Title: APZ42_020438, Aldehyde oxidase in Daphnia magna

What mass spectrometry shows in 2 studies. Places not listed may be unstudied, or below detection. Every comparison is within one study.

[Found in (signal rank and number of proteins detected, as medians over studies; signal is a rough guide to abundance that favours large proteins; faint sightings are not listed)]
- gut [no. 560 of 5000 (1 study)]
- whole organism [no. 720 of 2300 (1 study)]
- whole body [no. 1000 of 4400 (1 study)]